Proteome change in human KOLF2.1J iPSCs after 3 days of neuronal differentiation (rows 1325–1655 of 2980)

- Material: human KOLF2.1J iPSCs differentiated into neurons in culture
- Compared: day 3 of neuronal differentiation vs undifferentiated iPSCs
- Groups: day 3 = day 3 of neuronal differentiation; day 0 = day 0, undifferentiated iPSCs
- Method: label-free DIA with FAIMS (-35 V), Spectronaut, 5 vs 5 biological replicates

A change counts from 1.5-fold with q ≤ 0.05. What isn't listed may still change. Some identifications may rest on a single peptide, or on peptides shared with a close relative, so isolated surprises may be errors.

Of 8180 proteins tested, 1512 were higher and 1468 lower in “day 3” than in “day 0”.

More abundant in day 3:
- SIPA1L3, Signal-induced proliferation-associated 1-like protein 3 [O60292] | 2.6x
- ATAD2B, ATPase family AAA domain-containing protein 2B [Q9ULI0] | 2.6x
- TDG, G/T mismatch-specific thymine DNA glycosylase [Q13569] | 2.6x
- ZNF362, Zinc finger protein 362 [Q5T0B9] | 2.6x
- ZNF592, Zinc finger protein 592 [Q92610] | 2.6x
- SORBS2, Sorbin and SH3 domain-containing protein 2 [O94875] | 2.6x
- TUBB8, Tubulin beta-8 chain [Q3ZCM7] | 2.6x
- TMEM35A, Novel acetylcholine receptor chaperone [Q53FP2] | 2.6x
- ZNF518B, Zinc finger protein 518B [Q9C0D4] | 2.6x
- H4C1, Histone H4 [P62805] | 2.6x
- PELI2, E3 ubiquitin-protein ligase pellino homolog 2 [Q9HAT8] | 2.6x
- CD81, CD81 antigen [P60033] | 2.6x
- S100A13, Protein S100-A13 [Q99584] | 2.6x
- SEMA6D, Semaphorin-6D [Q8NFY4] | 2.5x
- GSTM2, Glutathione S-transferase Mu 2 [P28161] | 2.5x
- LIMD2, LIM domain-containing protein 2 [Q9BT23] | 2.5x
- AHDC1, Transcription factor Gibbin [Q5TGY3] | 2.5x
- ANGPTL2, Angiopoietin-related protein 2 [Q9UKU9] | 2.5x
- PBXIP1, Pre-B-cell leukemia transcription factor-interacting protein 1 [Q96AQ6] | 2.5x
- ZNF445, Zinc finger protein 445 [P59923] | 2.5x
- PTPRS, Receptor-type tyrosine-protein phosphatase S [Q13332] | 2.5x
- RCN1, Reticulocalbin-1 [Q15293] | 2.5x
- DUSP19, Dual specificity protein phosphatase 19 [Q8WTR2] | 2.5x
- TARS3, Threonine--tRNA ligase 2, cytoplasmic [A2RTX5] | 2.5x
- CAPN2, Calpain-2 catalytic subunit [P17655] | 2.5x
- CCDC22, Coiled-coil domain-containing protein 22 [O60826] | 2.5x
- CERS6, Ceramide synthase 6 [Q6ZMG9] | 2.5x
- KRCC1, Lysine-rich coiled-coil protein 1 [Q9NPI7] | 2.5x
- NCS1, Neuronal calcium sensor 1 [P62166] | 2.5x
- TMEM132A, Transmembrane protein 132A [Q24JP5] | 2.5x
- CDK6, Cyclin-dependent kinase 6 [Q00534] | 2.5x
- INPP5A, Inositol polyphosphate-5-phosphatase A [Q14642] | 2.5x
- LRRC57, Leucine-rich repeat-containing protein 57 [Q8N9N7] | 2.5x
- SLC25A40, Mitochondrial glutathione transporter SLC25A40 [Q8TBP6] | 2.5x
- SUCLG2, Succinate--CoA ligase [GDP-forming] subunit beta, mitochondrial [Q96I99] | 2.5x
- USP40, Ubiquitin carboxyl-terminal hydrolase 40 [Q9NVE5] | 2.5x
- SCCPDH, Saccharopine dehydrogenase-like oxidoreductase [Q8NBX0] | 2.5x
- POGLUT2, Protein O-glucosyltransferase 2 [Q6UW63] | 2.5x
- FAM200C, Protein FAM200C [Q8IZ13] | 2.5x
- ROBO1, Roundabout homolog 1 [Q9Y6N7] | 2.5x
- PIGA, Phosphatidylinositol N-acetylglucosaminyltransferase subunit A [P37287] | 2.5x
- PCDHB16, Protocadherin beta-16 [Q9NRJ7] | 2.5x
- INPP5E, Phosphatidylinositol polyphosphate 5-phosphatase type IV [Q9NRR6] | 2.5x
- SOS2, Son of sevenless homolog 2 [Q07890] | 2.5x
- ABCB10, ATP-binding cassette sub-family B member 10, mitochondrial [Q9NRK6] | 2.5x
- INPP5F, Phosphatidylinositide phosphatase SAC2 [Q9Y2H2] | 2.4x
- RSBN1, Lysine-specific demethylase 9 [Q5VWQ0] | 2.4x
- ADAM9, Disintegrin and metalloproteinase domain-containing protein 9 [Q13443] | 2.4x
- LCOR, Ligand-dependent corepressor [Q96JN0] | 2.4x
- RMC1, Regulator of MON1-CCZ1 complex [Q96DM3] | 2.4x
- NUMBL, Numb-like protein [Q9Y6R0] | 2.4x
- ARL6IP4 [F5H7X4] | 2.4x
- CLIP3, CAP-Gly domain-containing linker protein 3 [Q96DZ5] | 2.4x
- SULF2, Extracellular sulfatase Sulf-2 [Q8IWU5] | 2.4x
- HMGCL, Hydroxymethylglutaryl-CoA lyase, mitochondrial [P35914] | 2.4x
- BCR, Breakpoint cluster region protein [P11274] | 2.4x
- RAP1GDS1, Rap1 GTPase-GDP dissociation stimulator 1 [P52306] | 2.4x
- SOX11, Transcription factor SOX-11 [P35716] | 2.4x
- EPHA4, Ephrin type-A receptor 4 [P54764] | 2.4x
- TMEM63B, Mechanosensitive cation channel TMEM63B [Q5T3F8] | 2.4x
- CPEB4, Cytoplasmic polyadenylation element-binding protein 4 [Q17RY0] | 2.4x
- ZBED4, Zinc finger BED domain-containing protein 4 [O75132] | 2.4x
- FCSK, L-fucose kinase [Q8N0W3] | 2.4x
- PIGX, GPI alpha-1,4-mannosyltransferase I, stabilizing subunit [Q8TBF5] | 2.4x
- COX6C, Cytochrome c oxidase subunit 6C [P09669] | 2.4x
- MACF1, Microtubule actin crosslinking factor 1 [H3BPE1] | 2.4x
- MAST1, Microtubule-associated serine/threonine-protein kinase 1 [Q9Y2H9] | 2.4x
- ABHD14B, Putative protein-lysine deacylase ABHD14B [Q96IU4] | 2.4x
- CENPC, Centromere protein C [Q03188] | 2.4x
- TTC28, Tetratricopeptide repeat protein 28 [Q96AY4] | 2.4x
- DST, Dystonin [Q03001] | 2.4x
- CDC45, Cell division control protein 45 homolog [O75419] | 2.4x
- H1-2, Histone H1.2 [P16403] | 2.4x
- MICAL3, [F-actin]-monooxygenase MICAL3 [Q7RTP6] | 2.4x
- NEDD4, E3 ubiquitin-protein ligase NEDD4 [P46934] | 2.4x
- TBPL1, TATA box-binding protein-like 1 [P62380] | 2.4x
- COMMD4, COMM domain-containing protein 4 [Q9H0A8] | 2.4x
- GAMT, Guanidinoacetate N-methyltransferase [Q14353] | 2.4x
- CHD9, Chromodomain-helicase-DNA-binding protein 9 [Q3L8U1] | 2.4x
- RBBP5, Retinoblastoma-binding protein 5 [Q15291] | 2.4x
- CFL2, Cofilin-2 [Q9Y281] | 2.4x
- FN3KRP, Ketosamine-3-kinase [Q9HA64] | 2.3x
- ZNF618, Zinc finger protein 618 [Q5T7W0] | 2.3x
- COQ10B, Coenzyme Q-binding protein COQ10 homolog B, mitochondrial [Q9H8M1] | 2.3x
- KAT5, Histone acetyltransferase KAT5 [Q92993] | 2.3x
- ZNF70, Zinc finger protein 70 [Q9UC06] | 2.3x
- MSRA, Mitochondrial peptide methionine sulfoxide reductase [Q9UJ68] | 2.3x
- SIRT2, NAD-dependent protein deacetylase sirtuin-2 [Q8IXJ6] | 2.3x
- CCNY, Cyclin-Y [Q8ND76] | 2.3x
- PHF21A, PHD finger protein 21A [Q96BD5] | 2.3x
- PPM1L, Protein phosphatase 1L [Q5SGD2] | 2.3x
- CTSB, Cathepsin B [P07858] | 2.3x
- ALDH6A1, Methylmalonate-semialdehyde/malonate-semialdehyde dehydrogenase [acylating], mitochondrial [Q02252] | 2.3x
- LIN7A, Protein lin-7 homolog A [O14910] | 2.3x
- SSBP3, Single-stranded DNA-binding protein 3 [Q9BWW4] | 2.3x
- CYB5R1, NADH-cytochrome b5 reductase 1 [Q9UHQ9] | 2.3x
- USP3, Ubiquitin carboxyl-terminal hydrolase 3 [Q9Y6I4] | 2.3x
- TSPAN3, Tetraspanin-3 [O60637] | 2.3x
- MARK1, Serine/threonine-protein kinase MARK1 [Q9P0L2] | 2.3x
- PDPK1, 3-phosphoinositide-dependent protein kinase 1 [O15530] | 2.3x
- TUBB6, Tubulin beta-6 chain [Q9BUF5] | 2.3x
- NAGK, N-acetyl-D-glucosamine kinase [Q9UJ70] | 2.3x
- ZBTB17, Zinc finger and BTB domain-containing protein 17 [Q13105] | 2.3x
- SOS1, Son of sevenless homolog 1 [Q07889] | 2.3x
- DYNLT3, Dynein light chain Tctex-type 3 [P51808] | 2.3x
- POMT2, Protein O-mannosyl-transferase 2 [Q9UKY4] | 2.3x
- TRIM26, Tripartite motif-containing protein 26 [Q12899] | 2.3x
- BCHE, Cholinesterase [P06276] | 2.3x
- NT5DC2, 5'-nucleotidase domain-containing protein 2 [Q9H857] | 2.3x
- XRN1, 5'-3' exoribonuclease 1 [Q8IZH2] | 2.3x
- RALY, RNA-binding protein Raly [Q9UKM9] | 2.3x
- MTMR6, Phosphatidylinositol-3,5-bisphosphate 3-phosphatase MTMR6 [Q9Y217] | 2.3x
- HDAC4, Histone deacetylase 4 [P56524] | 2.3x
- PRKACA, cAMP-dependent protein kinase catalytic subunit alpha [P17612] | 2.3x
- FUT4, Alpha-(1,3)-fucosyltransferase 4 [P22083] | 2.3x
- DMXL2, DmX-like protein 2 [Q8TDJ6] | 2.3x
- CYRIA, CYFIP-related Rac1 interactor A [Q9H0Q0] | 2.3x
- ARL2BP, ADP-ribosylation factor-like protein 2-binding protein [Q9Y2Y0] | 2.3x
- B3GLCT, Beta-1,3-glucosyltransferase [Q6Y288] | 2.3x
- ZBTB10, Zinc finger and BTB domain-containing protein 10 [Q96DT7] | 2.3x
- THEM4, Acyl-coenzyme A thioesterase THEM4 [Q5T1C6] | 2.3x
- STAG1, Cohesin subunit SA-1 [Q8WVM7] | 2.3x
- ZNF91, Zinc finger protein 91 [Q05481] | 2.3x
- ENTPD4, Ectonucleoside triphosphate diphosphohydrolase 4 [Q9Y227] | 2.3x
- SEPTIN3, Neuronal-specific septin-3 [Q9UH03] | 2.2x
- HAGH, Hydroxyacylglutathione hydrolase, mitochondrial [Q16775] | 2.2x
- SLC36A4, Neutral amino acid uniporter 4 [Q6YBV0] | 2.2x
- NSF, Vesicle-fusing ATPase [P46459] | 2.2x
- GYS1, Glycogen [starch] synthase, muscle [P13807] | 2.2x
- TBL2, Transducin beta-like protein 2 [Q9Y4P3] | 2.2x
- WASHC3, WASH complex subunit 3 [Q9Y3C0] | 2.2x
- PPP3CC, Serine/threonine-protein phosphatase 2B catalytic subunit gamma isoform [P48454] | 2.2x
- PGBD5, PiggyBac transposable element-derived protein 5 [Q8N414] | 2.2x
- GSDME, Gasdermin-E [O60443] | 2.2x
- GDAP1, Ganglioside-induced differentiation-associated protein 1 [Q8TB36] | 2.2x
- CMTR1, Cap-specific mRNA (nucleoside-2'-O-)-methyltransferase 1 [Q8N1G2] | 2.2x
- MEX3B, RNA-binding protein MEX3B [Q6ZN04] | 2.2x
- BBOX1, Gamma-butyrobetaine dioxygenase [O75936] | 2.2x
- TSPAN14, Tetraspanin-14 [Q8NG11] | 2.2x
- UFL1, E3 UFM1-protein ligase 1 [O94874] | 2.2x
- DCAF5, DDB1- and CUL4-associated factor 5 [Q96JK2] | 2.2x
- USP47, Ubiquitin carboxyl-terminal hydrolase 47 [Q96K76] | 2.2x
- ARHGEF10L, Rho guanine nucleotide exchange factor 10-like protein [Q9HCE6] | 2.2x
- ADCY6, Adenylate cyclase type 6 [O43306] | 2.2x
- MEGF8, Multiple epidermal growth factor-like domains protein 8 [Q7Z7M0] | 2.2x
- PTPRD, Receptor-type tyrosine-protein phosphatase delta [P23468] | 2.2x
- CENPN, Centromere protein N [Q96H22] | 2.2x
- HNRNPUL2, Heterogeneous nuclear ribonucleoprotein U-like protein 2 [Q1KMD3] | 2.2x
- RAB5B, Ras-related protein Rab-5B [P61020] | 2.2x
- EZH2, Histone-lysine N-methyltransferase EZH2 [Q15910] | 2.2x
- HDAC6, Protein deacetylase HDAC6 [Q9UBN7] | 2.2x
- HOOK3, Protein Hook homolog 3 [Q86VS8] | 2.2x
- AGPAT1, 1-acyl-sn-glycerol-3-phosphate acyltransferase alpha [Q99943] | 2.2x
- RAB4A, Ras-related protein Rab-4A [P20338] | 2.2x
- VPS36, Vacuolar protein-sorting-associated protein 36 [Q86VN1] | 2.2x
- GNAI1, Guanine nucleotide-binding protein G(i) subunit alpha-1 [P63096] | 2.2x
- PPT2, Lysosomal thioesterase PPT2 [A0A0G2JH76] | 2.2x
- EPDR1, Mammalian ependymin-related protein 1 [Q9UM22] | 2.2x
- AKR1C2, Aldo-keto reductase family 1 member C2 [P52895] | 2.2x
- ATP2A3, Sarcoplasmic/endoplasmic reticulum calcium ATPase 3 [Q93084] | 2.2x
- AKR7A2, Aflatoxin B1 aldehyde reductase member 2 [O43488] | 2.2x
- FARP2, FERM, ARHGEF and pleckstrin domain-containing protein 2 [O94887] | 2.2x
- POMGNT2, Protein O-linked-mannose beta-1,4-N-acetylglucosaminyltransferase 2 [Q8NAT1] | 2.2x
- LIN54, Protein lin-54 homolog [Q6MZP7] | 2.2x
- PLBD2, Putative phospholipase B-like 2 [Q8NHP8] | 2.2x

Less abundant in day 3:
- CCNA2, Cyclin-A2 [P20248] | 2.4x
- FAH, Fumarylacetoacetase [P16930] | 2.4x
- PRKCQ, Protein kinase C theta type [Q04759] | 2.4x
- TRMT1, tRNA (guanine(26)-N(2))-dimethyltransferase [Q9NXH9] | 2.4x
- DTL, Denticleless protein homolog [Q9NZJ0] | 2.3x
- IPPK, Inositol-pentakisphosphate 2-kinase [Q9H8X2] | 2.3x
- EPHA7, Ephrin type-A receptor 7 [Q15375] | 2.3x
- FADS2, Acyl-CoA 6-desaturase [O95864] | 2.3x
- TARS1, Threonine--tRNA ligase 1, cytoplasmic [P26639] | 2.3x
- ADPRH, ADP-ribosylhydrolase ARH1 [P54922] | 2.3x
- AKIRIN2, Akirin-2 [Q53H80] | 2.3x
- RHBDF2, Rhomboid 5 homolog 2 [K7EIY3] | 2.3x
- HOOK2, Protein Hook homolog 2 [Q96ED9] | 2.3x
- IPMK, Inositol polyphosphate multikinase [Q8NFU5] | 2.3x
- SNUPN, Snurportin-1 [O95149] | 2.3x
- SQSTM1, Sequestosome-1 [Q13501] | 2.3x
- CPNE8, Copine-8 [Q86YQ8] | 2.3x
- ANK3, Ankyrin-3 [Q12955] | 2.3x
- ROR1, Inactive tyrosine-protein kinase transmembrane receptor ROR1 [Q01973] | 2.3x
- CC2D1A, Coiled-coil and C2 domain-containing protein 1A [Q6P1N0] | 2.3x
- FGD5, FYVE, RhoGEF and PH domain-containing protein 5 [Q6ZNL6] | 2.3x
- PPRC1, Peroxisome proliferator-activated receptor gamma coactivator-related protein 1 [Q5VV67] | 2.3x
- CEP131, Centrosomal protein of 131 kDa [Q9UPN4] | 2.3x
- PLEKHG4B, Pleckstrin homology domain-containing family G member 4B [Q96PX9] | 2.3x
- CLSPN, Claspin [Q9HAW4] | 2.3x
- SPTBN1, Spectrin beta chain, non-erythrocytic 1 [Q01082] | 2.3x
- AGTRAP, Type-1 angiotensin II receptor-associated protein [Q6RW13] | 2.3x
- MASTL, Serine/threonine-protein kinase greatwall [Q96GX5] | 2.3x
- NOL7, U3 small nucleolar RNA-associated protein NOL7 [Q9UMY1] | 2.3x
- PIK3CD, Phosphatidylinositol 4,5-bisphosphate 3-kinase catalytic subunit delta isoform [O00329] | 2.3x
- SLC1A5, Neutral amino acid transporter B(0) [Q15758] | 2.3x
- PPP2R5A, Serine/threonine-protein phosphatase 2A 56 kDa regulatory subunit alpha isoform [Q15172] | 2.3x
- SIX4, Homeobox protein SIX4 [Q9UIU6] | 2.3x
- LRIG1, Leucine-rich repeats and immunoglobulin-like domains protein 1 [Q96JA1] | 2.3x
- EGFR, Epidermal growth factor receptor [P00533] | 2.3x
- PROM1, Prominin-1 [O43490] | 2.3x
- USP54, Ubiquitin carboxyl-terminal hydrolase 54 [Q70EL1] | 2.3x
- IRF3, Interferon regulatory factor 3 [Q14653] | 2.3x
- ARMC9, LisH domain-containing protein ARMC9 [Q7Z3E5] | 2.3x
- SYT2, Synaptotagmin-2 [Q8N9I0] | 2.3x
- CD46, Membrane cofactor protein [P15529] | 2.3x
- PDXDC1, Pyridoxal-dependent decarboxylase domain-containing protein 1 [Q6P996] | 2.3x
- RAD54B, DNA repair and recombination protein RAD54B [Q9Y620] | 2.3x
- FGFBP3, Fibroblast growth factor-binding protein 3 [Q8TAT2] | 2.3x
- CDT1, DNA replication factor Cdt1 [Q9H211] | 2.3x
- DEF6, Differentially expressed in FDCP 6 homolog [Q9H4E7] | 2.3x
- ORMDL2/ORMDL1, ORM1-like protein 2 [Q53FV1] | 2.3x
- DNAAF2, Protein kintoun [Q9NVR5] | 2.3x
- RAB15, Ras-related protein Rab-15 [P59190] | 2.3x
- DEPDC1, DEP domain-containing protein 1A [Q5TB30] | 2.3x
- SLFN13, Schlafen family member 13 [Q68D06] | 2.3x
- CELSR1, Cadherin EGF LAG seven-pass G-type receptor 1 [Q9NYQ6] | 2.3x
- ISCA2, Iron-sulfur cluster assembly 2 homolog, mitochondrial [Q86U28] | 2.3x
- TEDC2, Tubulin epsilon and delta complex protein 2 [Q7L2K0] | 2.3x
- SLC5A6, Sodium-dependent multivitamin transporter [Q9Y289] | 2.3x
- IGSF8, Immunoglobulin superfamily member 8 [Q969P0] | 2.3x
- FBXO5, F-box only protein 5 [Q9UKT4] | 2.3x
- VAT1L, Synaptic vesicle membrane protein VAT-1 homolog-like [Q9HCJ6] | 2.3x
- MFGE8, Lactadherin [Q08431] | 2.2x
- CTSL, Procathepsin L [P07711] | 2.2x
- LSR, Lipolysis stimulated lipoprotein receptor [M0QZL9] | 2.2x
- ZNRF1, E3 ubiquitin-protein ligase ZNRF1 [Q8ND25] | 2.2x
- DDAH1, N(G),N(G)-dimethylarginine dimethylaminohydrolase 1 [O94760] | 2.2x
- R3HDM4, R3H domain-containing protein 4 [Q96D70] | 2.2x
- PPM1B, Protein phosphatase 1B [O75688] | 2.2x
- B3GNTL1, Queuosine-tRNA galactosyltransferase [Q67FW5] | 2.2x
- KIAA1671, Uncharacterized protein KIAA1671 [Q9BY89] | 2.2x
- JADE1, Protein Jade-1 [Q6IE81] | 2.2x
- USP28, Ubiquitin carboxyl-terminal hydrolase 28 [Q96RU2] | 2.2x
- EPHB3, Ephrin type-B receptor 3 [P54753] | 2.2x
- ZC3H3, Zinc finger CCCH domain-containing protein 3 [Q8IXZ2] | 2.2x
- RAB34, Ras-related protein Rab-34 [Q9BZG1] | 2.2x
- SYNJ2BP, Synaptojanin-2-binding protein [P57105] | 2.2x
- ZNF217, Zinc finger protein 217 [O75362] | 2.2x
- GPT2, Alanine aminotransferase 2 [Q8TD30] | 2.2x
- LIPA, Lysosomal acid lipase/cholesteryl ester hydrolase [P38571] | 2.2x
- RREB1, Ras-responsive element-binding protein 1 [Q92766] | 2.2x
- ARHGAP4, Rho GTPase-activating protein 4 [P98171] | 2.2x
- PLEKHG3, Pleckstrin homology domain-containing family G member 3 [A1L390] | 2.2x
- VWA5A, von Willebrand factor A domain-containing protein 5A [O00534] | 2.2x
- TFAP4, Transcription factor AP-4 [Q01664] | 2.2x
- KIAA0586, Protein TALPID3 [Q9BVV6] | 2.2x
- WRAP53, Telomerase Cajal body protein 1 [Q9BUR4] | 2.2x
- CDCA5, Sororin [Q96FF9] | 2.2x
- CCDC6, Coiled-coil domain-containing protein 6 [Q16204] | 2.2x
- GCNT2 [A0A1W2PRW1] | 2.2x
- USP32, Ubiquitin carboxyl-terminal hydrolase 32 [Q8NFA0] | 2.2x
- THAP4, Peroxynitrite isomerase THAP4 [Q8WY91] | 2.2x
- EFEMP1, EGF-containing fibulin-like extracellular matrix protein 1 [Q12805] | 2.2x
- TTF2, Transcription termination factor 2 [Q9UNY4] | 2.2x
- CRIP2, Cysteine-rich protein 2 [P52943] | 2.2x
- RNF26, E3 ubiquitin-protein ligase RNF26 [Q9BY78] | 2.2x
- SNAPC4, snRNA-activating protein complex subunit 4 [Q5SXM2] | 2.2x
- CCDC186, Coiled-coil domain-containing protein 186 [Q7Z3E2] | 2.2x
- AK6, Adenylate kinase isoenzyme 6 [Q9Y3D8] | 2.2x
- EIF2AK4, eIF-2-alpha kinase GCN2 [Q9P2K8] | 2.2x
- FASTK, Fas-activated serine/threonine kinase [Q14296] | 2.2x
- PISD, Phosphatidylserine decarboxylase proenzyme, mitochondrial [Q9UG56] | 2.2x
- BCL9, B-cell CLL/lymphoma 9 protein [O00512] | 2.2x
- BTBD10, BTB/POZ domain-containing protein 10 [Q9BSF8] | 2.2x
- PLXNB1, Plexin-B1 [O43157] | 2.2x
- CHDH, Choline dehydrogenase, mitochondrial [Q8NE62] | 2.2x
- KIF2C, Kinesin-like protein KIF2C [Q99661] | 2.2x
- HK2, Hexokinase-2 [P52789] | 2.2x
- MVD, Diphosphomevalonate decarboxylase [P53602] | 2.2x
- CCDC86, Coiled-coil domain-containing protein 86 [Q9H6F5] | 2.2x
- GIGYF1, GRB10-interacting GYF protein 1 [O75420] | 2.2x
- PIR, Pirin [O00625] | 2.2x
- MELK, Maternal embryonic leucine zipper kinase [Q14680] | 2.2x
- G3BP1, Ras GTPase-activating protein-binding protein 1 [Q13283] | 2.2x
- RAB11FIP4, Rab11 family-interacting protein 4 [Q86YS3] | 2.2x
- DLG5, Disks large homolog 5 [Q8TDM6] | 2.2x
- RTKN, Rhotekin [Q9BST9] | 2.2x
- CRYBG1, Beta/gamma crystallin domain-containing protein 1 [Q9Y4K1] | 2.2x
- GPRASP2, G-protein coupled receptor-associated sorting protein 2 [Q96D09] | 2.1x
- ATG101, Autophagy-related protein 101 [Q9BSB4] | 2.1x
- SATB1, DNA-binding protein SATB1 [Q01826] | 2.1x
- BSG, Basigin [P35613] | 2.1x
- SALL4, Sal-like protein 4 [Q9UJQ4] | 2.1x
- RPAP2, Putative RNA polymerase II subunit B1 CTD phosphatase RPAP2 [Q8IXW5] | 2.1x
- CRABP2, Cellular retinoic acid-binding protein 2 [P29373] | 2.1x
- PPP1R12A, Protein phosphatase 1 regulatory subunit 12A [O14974] | 2.1x
- RAB11FIP1, Rab11 family-interacting protein 1 [Q6WKZ4] | 2.1x
- YY1AP1, YY1-associated protein 1 [Q9H869] | 2.1x
- SLC7A1, High affinity cationic amino acid transporter 1 [P30825] | 2.1x
- MGAT1, Alpha-1,3-mannosyl-glycoprotein 2-beta-N-acetylglucosaminyltransferase [P26572] | 2.1x
- TSEN2, tRNA-splicing endonuclease subunit Sen2 [Q8NCE0] | 2.1x
- XIAP, E3 ubiquitin-protein ligase XIAP [P98170] | 2.1x
- UBAP2, Ubiquitin-associated protein 2 [Q5T6F2] | 2.1x
- TNKS, Poly [ADP-ribose] polymerase tankyrase-1 [O95271] | 2.1x
- BCL10, B-cell lymphoma/leukemia 10 [O95999] | 2.1x
- UTP25, U3 small nucleolar RNA-associated protein 25 homolog [Q68CQ4] | 2.1x
- ZNF90, Zinc finger protein 90 [Q03938] | 2.1x
- NACC1, Nucleus accumbens-associated protein 1 [Q96RE7] | 2.1x
- ASAP3, Arf-GAP with SH3 domain, ANK repeat and PH domain-containing protein 3 [Q8TDY4] | 2.1x
- PRR11, Proline-rich protein 11 [Q96HE9] | 2.1x
- PPP3CA, Protein phosphatase 3 catalytic subunit alpha [Q08209] | 2.1x
- MAN2A1, Alpha-mannosidase 2 [Q16706] | 2.1x
- ZFAND5, AN1-type zinc finger protein 5 [O76080] | 2.1x
- MIDN, Midnolin [Q504T8] | 2.1x
- LRBA, Lipopolysaccharide-responsive and beige-like anchor protein [P50851] | 2.1x
- C15orf39, Uncharacterized protein C15orf39 [Q6ZRI6] | 2.1x
- VASP, Vasodilator-stimulated phosphoprotein [P50552] | 2.1x
- C2orf49, Ashwin [Q9BVC5] | 2.1x
- RAP1GAP2, Rap1 GTPase-activating protein 2 [Q684P5] | 2.1x
- FTL, Ferritin light chain [P02792] | 2.1x
- HEBP1, Heme-binding protein 1 [Q9NRV9] | 2.1x
- GCLC, Glutamate--cysteine ligase catalytic subunit [P48506] | 2.1x
- EEF2KMT, Protein-lysine N-methyltransferase EEF2KMT [Q96G04] | 2.1x
- KIF23, Kinesin-like protein KIF23 [Q02241] | 2.1x
- SLC7A6OS, Probable RNA polymerase II nuclear localization protein SLC7A6OS [Q96CW6] | 2.1x
- RPUSD2, Pseudouridylate synthase RPUSD2 [Q8IZ73] | 2.1x
- PUS7, Pseudouridylate synthase 7 homolog [Q96PZ0] | 2.1x
- CHEK2, Serine/threonine-protein kinase Chk2 [O96017] | 2.1x
- SLC19A2, Thiamine transporter 1 [O60779] | 2.1x
- KNOP1, Lysine-rich nucleolar protein 1 [Q1ED39] | 2.1x
- SMYD5, Protein-lysine N-trimethyltransferase SMYD5 [Q6GMV2] | 2.1x
- CSRP1, Cysteine and glycine-rich protein 1 [P21291] | 2.1x
- SLC18B1, MFS-type transporter SLC18B1 [Q6NT16] | 2.1x
- RIPK1, Receptor-interacting serine/threonine-protein kinase 1 [Q13546] | 2.1x
- PTPN12, Tyrosine-protein phosphatase non-receptor type 12 [Q05209] | 2.1x
- SLC3A2, Amino acid transporter heavy chain SLC3A2 [P08195] | 2.1x
- WDR62, WD repeat-containing protein 62 [O43379] | 2.1x
- SMIM20, Small integral membrane protein 20 [Q8N5G0] | 2.1x
- HELLS, Lymphoid-specific helicase [Q9NRZ9] | 2.1x
- APBA3, Amyloid-beta A4 precursor protein-binding family A member 3 [O96018] | 2.1x